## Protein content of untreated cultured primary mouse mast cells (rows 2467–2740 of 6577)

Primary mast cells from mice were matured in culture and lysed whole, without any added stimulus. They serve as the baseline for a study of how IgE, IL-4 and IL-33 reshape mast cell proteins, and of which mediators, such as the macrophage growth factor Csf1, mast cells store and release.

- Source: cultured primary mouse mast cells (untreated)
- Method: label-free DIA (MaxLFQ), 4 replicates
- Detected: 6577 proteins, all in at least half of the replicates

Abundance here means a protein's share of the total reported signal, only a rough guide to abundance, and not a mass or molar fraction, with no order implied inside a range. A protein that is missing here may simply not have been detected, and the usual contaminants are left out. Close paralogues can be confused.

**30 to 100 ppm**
Alanyl-tRNA editing protein Aarsd1 (Aarsd1); Abl interactor 1 (Abi1); Tyrosine-protein kinase ABL1 (Abl1); Acyl-CoA dehydrogenase family member 10 (Acad10); Acyl-coenzyme A thioesterase 11 (Acot11); Gamma-adducin (Add3); Activity-dependent neuroprotector homeobox protein (Adnp); Adenylosuccinate lyase (Adsl); Arf-GAP with GTPase, ANK repeat and PH domain-containing protein 2 (Agap2); Arf-GAP domain and FG repeat-containing protein 2 (Agfg2); Acylglycerol kinase, mitochondrial (Agk); 1-acyl-sn-glycerol-3-phosphate acyltransferase alpha (Agpat1); Dolichyl-phosphate beta-glucosyltransferase (Alg5); AMP deaminase 3 (Ampd3); Serine/threonine-protein kinase A-Raf (Araf); ADP-ribosylation factor-like protein 1 (Arl1); ADP-ribosylation factor-like protein 3 (Arl3); Activating signal cointegrator 1 complex subunit 2 (Ascc2); Isoaspartyl peptidase/L-asparaginase (Asrgl1); Outer mitochondrial transmembrane helix translocase (Atad1); V-type proton ATPase subunit S1 (Atp6ap1).
Ataxin-2 (Atxn2); Ataxin-7-like protein 3B (Atxn7l3b); BPTF-associated chromatin complex component 1 (Bacc1); Bromodomain adjacent to zinc finger domain protein 1A (Baz1a); Bcl-2-binding component 3 (Bbc3); Biogenesis of lysosome-related organelles complex 1 subunit 1 (Bloc1s1); Vesicle transport protein SEC20 (Bnip1); Cell adhesion molecule 3 (Cadm3); Carnosine N-methyltransferase (Carnmt1); Chromobox protein homolog 3 (Cbx3); Chromobox protein homolog 8 (Cbx8); Coiled-coil domain-containing protein 8 homolog (Ccdc8); Cyclin-A2 (Ccna2); Cyclin-Y (Ccny); Leukocyte antigen CD37 (Cd37); Anaphase-promoting complex subunit CDC26 (Cdc26); Parafibromin (Cdc73); Cyclin-dependent kinase 1 (Cdk1); CDK5 regulatory subunit-associated protein 3 (Cdk5rap3); Charged multivesicular body protein 6 (Chmp6); Cytosolic iron-sulfur assembly component 2B (Ciao2b).
Chloride channel CLIC-like protein 1 (Clcc1); CCR4-NOT transcription complex subunit 2 (Cnot2); Procollagen galactosyltransferase 1 (Colgalt1); COMM domain-containing protein 5 (Commd5); COP9 signalosome complex subunit 7a (Cops7a); Casein kinase I isoform alpha (Csnk1a1); Casein kinase II subunit alpha (Csnk2a1); DDB1- and CUL4-associated factor 8 (Dcaf8); Protein DDI1 homolog 2 (Ddi2); DENN domain-containing protein 4C (Dennd4c); Decreased expression in renal and prostate cancer protein (Derpc); DNA fragmentation factor subunit alpha (Dffa); Dihydroorotate dehydrogenase (quinone), mitochondrial (Dhodh); H/ACA ribonucleoprotein complex subunit DKC1 (Dkc1); Disks large homolog 1 (Dlg1); Disks large-associated protein 5 (Dlgap5); DnaJ homolog subfamily C member 5 (Dnajc5); DNA (cytosine-5)-methyltransferase 3A (Dnmt3a); Segment polarity protein dishevelled homolog DVL-3 (Dvl3); Dynein light chain 2, cytoplasmic (Dynll2); 3-beta-hydroxysteroid-Delta(8),Delta(7)-isomerase (Ebp).
Enoyl-CoA delta isomerase 1, mitochondrial (Eci1); Selenocysteine-specific elongation factor (Eefsec); ER membrane protein complex subunit 3 (Emc3); Echinoderm microtubule-associated protein-like 3 (Eml3); Histone acetyltransferase p300 (Ep300); Protein 4.1 (Epb41); Band 4.1-like protein 1 (Epb41l1); Epidermal growth factor receptor substrate 15 (Eps15); Endoplasmic reticulum aminopeptidase 1 (Erap1); Endoplasmic reticulum-Golgi intermediate compartment protein 3 (Ergic3); 3'-5' exoribonuclease 1 (Eri1); Exocyst complex component 2 (Exoc2); Exocyst complex component 4 (Exoc4); Exocyst complex component 8 (Exoc8); Exosome complex component RRP4 (Exosc2); Fumarylacetoacetase (Fah); Filamin-binding LIM protein 1 (Fblim1); Fragile X messenger ribonucleoprotein 1 (Fmr1); Protein FRG1 (Frg1); GA-binding protein alpha chain (Gabpa); Galactokinase (Galk1).
N-acetylgalactosamine kinase (Galk2); Glyceraldehyde-3-phosphate dehydrogenase, testis-specific (Gapdhs); GTPase-activating protein and VPS9 domain-containing protein 1 (Gapvd1); Erythroid transcription factor (Gata1); Guanylate-binding protein 7 (Gbp7); GRIP and coiled-coil domain-containing protein 1 (Gcc1); Glucose-induced degradation protein 8 homolog (Gid8); GEM-interacting protein (Gmip); Mannose-1-phosphate guanylyltransferase regulatory subunit alpha (Gmppa); Guanine nucleotide-binding protein subunit beta-4 (Gnb4); Golgin subfamily A member 5 (Golga5); Golgin subfamily A member 7 (Golga7); Golgi reassembly-stacking protein 1 (Gorasp1); G-patch domain and KOW motifs-containing protein (Gpkow); Protein C10 (Grcc10); G protein-coupled receptor kinase 6 (Grk6); Holocytochrome c-type synthase (Hccs); Hexokinase-2 (Hk2); Signal peptide peptidase (Hm13); Heterogeneous nuclear ribonucleoprotein H3 (Hnrnph3); Estradiol 17-beta-dehydrogenase 11 (Hsd17b11).
Heat shock 70 kDa protein 1B (Hspa1b/Hspa1a); 17S U2 SnRNP complex component HTATSF1 (Htatsf1); Huntingtin-interacting protein K (Hypk); Isoleucine--tRNA ligase, mitochondrial (Iars2); Intercellular adhesion molecule 1 (Icam1); Interleukin enhancer-binding factor 2 (Ilf2); Phosphatidylinositol 3,4,5-trisphosphate 5-phosphatase 2 (Inppl1); Interleukin-1 receptor-associated kinase 4 (Irak4); Iron-sulfur cluster assembly enzyme ISCU (Iscu); IST1 homolog (Ist1); E3 ubiquitin-protein ligase Itchy (Itch); Tyrosine-protein kinase JAK1 (Jak1); Histone-lysine N-methyltransferase 2C (Kmt2c); Importin subunit alpha-5 (Kpna1); Kinase suppressor of Ras 1 (Ksr1); Neural cell adhesion molecule L1 (L1cam); RNA polymerase-associated protein LEO1 (Leo1); Galectin-8 (Lgals8); DNA ligase 1 (Lig1); DNA ligase 3 (Lig3); Phosphatidate phosphatase LPIN1 (Lpin1).
Leucine-rich repeat flightless-interacting protein 2 (Lrrfip2); E3 ubiquitin-protein ligase listerin (Ltn1); Alpha-mannosidase 2 (Man2a1); Dual specificity mitogen-activated protein kinase kinase 4 (Map2k4); Mitogen-activated protein kinase 9 (Mapk9); E3 ubiquitin-protein ligase MARCHF7 (Marchf7); MAP/microtubule affinity-regulating kinase 3 (Mark3); Mast cell protease 8 (Mcpt8); Calcium uniporter protein, mitochondrial (Mcu); Mediator of RNA polymerase II transcription subunit 4 (Med4); Protein MEMO1 (Memo1); 7SK snRNA methylphosphate capping enzyme (Mepce); Mitochondrial fission factor (Mff); Mitofusin-2 (Mfn2); MAX gene-associated protein (Mga); Microphthalmia-associated transcription factor (Mitf); MAP kinase-interacting serine/threonine-protein kinase 1 (Mknk1); MORC family CW-type zinc finger protein 3 (Morc3); Large ribosomal subunit protein mL40 (Mrpl40); Large ribosomal subunit protein mL50 (Mrpl50); Large ribosomal subunit protein mL62 (Mrpl58).
Small ribosomal subunit protein bS1m (Mrps28); DNA mismatch repair protein Msh6 (Msh6); Monofunctional C1-tetrahydrofolate synthase, mitochondrial (Mthfd1l); Myelin expression factor 2 (Myef2); Unconventional myosin-IXb (Myo9b); NGFI-A-binding protein 1 (Nab1); Nibrin (Nbn); Condensin complex subunit 1 (Ncapd2); Nck-associated protein 1 (Nckap1); BOS complex subunit NCLN (Ncln); NEDD4 family-interacting protein 1 (Ndfip1); NADH dehydrogenase [ubiquinone] 1 beta subcomplex subunit 6 (Ndufb6); NADH dehydrogenase [ubiquinone] 1 beta subcomplex subunit 7 (Ndufb7); Nuclear factor NF-kappa-B p100 subunit (Nfkb2); MKI67 FHA domain-interacting nucleolar phosphoprotein (Nifk); Glycylpeptide N-tetradecanoyltransferase 2 (Nmt2); NAD(P) transhydrogenase, mitochondrial (Nnt); RNA cytosine C(5)-methyltransferase NSUN2 (Nsun2); Diphosphoinositol polyphosphate phosphohydrolase 1 (Nudt3); FMR1-interacting protein NUFIP2 (Nufip2); Nuclear pore complex protein Nup107 (Nup107).
RNA polymerase II-associated factor 1 homolog (Paf1); Phosphatidylcholine transfer protein (Pctp); ATP-dependent 6-phosphofructokinase, muscle type (Pfkm); Paired immunoglobulin-like type 2 receptor beta (Pilrb); 1-phosphatidylinositol 4,5-bisphosphate phosphodiesterase beta-3 (Plcb3); Nuclear envelope pore membrane protein POM 121 (Pom121); Peptidyl-prolyl cis-trans isomerase H (Ppih); Protein phosphatase 1 regulatory subunit 14B (Ppp1r14b); Protein phosphatase 1 regulatory subunit 3G (Ppp1r3g); 3222402P14Rik protein (Ppp2r3a); Serine/threonine-protein phosphatase 4 regulatory subunit 1 (Ppp4r1); Peptidylprolyl isomerase domain and WD repeat-containing protein 1 (Ppwd1); 5'-AMP-activated protein kinase subunit gamma-1 (Prkag1); Protein arginine N-methyltransferase 1 (Prmt1); Tyrosine-protein phosphatase non-receptor type 1 (Ptpn1); Receptor-type tyrosine-protein phosphatase alpha (Ptpra); Peptidyl-tRNA hydrolase 2, mitochondrial (Ptrh2); Pumilio homolog 1 (Pum1); Paxillin (Pxn); Uncharacterized protein CXorf38 homolog (Q8C5K5); Ras-related protein Rab-6B (Rab6b).
Rab5 GDP/GTP exchange factor (Rabgef1); Rab-like protein 6 (Rabl6); DNA repair protein RAD50 (Rad50); Ras GTPase-activating protein 3 (Rasa3); RELT-like protein 1 (Rell1); Replication factor C subunit 2 (Rfc2); Replication factor C subunit 4 (Rfc4); Inactive rhomboid protein 2 (Rhbdf2); Mitochondrial Rho GTPase 1 (Rhot1); Ribonuclease K6 (Rnase6); E3 ubiquitin-protein ligase RNF25 (Rnf25); Ribosomal protein S6 kinase alpha-4 (Rps6ka4); Ribosomal protein S6 kinase alpha-5 (Rps6ka5); Ras-related protein R-Ras (Rras); RNA 3'-terminal phosphate cyclase (RtcA); RNA polymerase-associated protein RTF1 homolog (Rtf1); Signal peptidase complex catalytic subunit SEC11A (Sec11a); Protein transport protein Sec23B (Sec23b); Protein transport protein Sec61 subunit alpha isoform 1 (Sec61a1); Histone-lysine N-methyltransferase SETD7 (Setd7); Endophilin-B2 (Sh3glb2).
Electrogenic aspartate/glutamate antiporter SLC25A12, mitochondrial (Slc25a12); Sodium-coupled neutral amino acid symporter 2 (Slc38a2); Choline transporter-like protein 2 (Slc44a2); Large neutral amino acids transporter small subunit 2 (Slc7a8); Essential MCU regulator, mitochondrial (Smdt1); Synaptosomal-associated protein 47 (Snap47); U2 small nuclear ribonucleoprotein B'' (Snrpb2); Small nuclear ribonucleoprotein Sm D1 (Snrpd1); Maspardin (Spg21); Mitochondrial inner membrane m-AAA protease component paraplegin (Spg7); Signal recognition particle 9 kDa protein (Srp9); Signal transducer and activator of transcription 3 (Stat3); Stimulator of interferon genes protein (Sting1); Steryl-sulfatase (Sts); Inactive C-alpha-formylglycine-generating enzyme 2 (Sumf2); Transcription elongation factor SPT5 (Supt5h); Supervillin (Svil); Nesprin-2 (Syne2); TBC1 domain family member 10A (Tbc1d10a); TBC1 domain family member 17 (Tbc1d17); Tubulin-specific chaperone D (Tbcd).
Transcription factor A, mitochondrial (Tfam); Mitochondrial import inner membrane translocase subunit Tim17-B (Timm17b); Mitochondrial import inner membrane translocase subunit Tim8 B (Timm8b); Tight junction protein 2 (Tjp2); Triokinase/FMN cyclase (Tkfc); TLE family member 5 (Tle5); Transmembrane 9 superfamily member 4 (Tm9sf4); Transmembrane protein 168 (Tmem168); Traf2 and NCK-interacting protein kinase (Tnik); TNFAIP3-interacting protein 1 (Tnip1); Trinucleotide repeat-containing gene 6C protein (Tnrc6c); Mitochondrial import receptor subunit TOM40 homolog (Tomm40); Trophoblast glycoprotein-like (Tpbgl); Tumor necrosis factor receptor type 1-associated DEATH domain protein (Tradd); Trafficking protein particle complex subunit 12 (Trappc12); E3 ubiquitin-protein ligase TRIM32 (Trim32); Tetratricopeptide repeat protein 39B (Ttc39b); Tubulin gamma-1 chain (Tubg1); NEDD8-activating enzyme E1 catalytic subunit (Uba3); Ubiquitin-like modifier-activating enzyme 7 (Uba7); Ubiquitin-associated protein 1 (Ubap1).
Ubiquitin-conjugating enzyme E2 G2 (Ube2g2); Ubiquitin-conjugating enzyme E2 R2 (Ube2r2); Ubiquitin-conjugating enzyme E2 variant 1 (Ube2v1); Ubiquitin conjugation factor E4 B (Ube4b); UBX domain-containing protein 6 (Ubxn6); Protein unc-45 homolog A (Unc45a); Cytochrome b-c1 complex subunit 8 (Uqcrq); Ubiquitin carboxyl-terminal hydrolase 24 (Usp24); Ubiquitin carboxyl-terminal hydrolase 7 (Usp7); Utrophin (Utrn); Vesicle-associated membrane protein 7 (Vamp7); Vascular endothelial zinc finger 1 (Vezf1); Vacuolar protein sorting-associated protein 33A (Vps33a); Wings apart-like protein homolog (Wapl); pre-mRNA 3' end processing protein WDR33 (Wdr33); WD repeat-containing protein 82 (Wdr82); X-ray repair cross-complementing protein 6 (Xrcc6); Zinc finger CCCH domain-containing protein 18 (Zc3h18); Zinc finger CCCH type-containing 7B (Zc3h7b); Zinc finger protein 638 (Zfp638); Zinc finger FYVE domain-containing protein 26 (Zfyve26).
Zinc finger matrin-type protein 2 (Zmat2).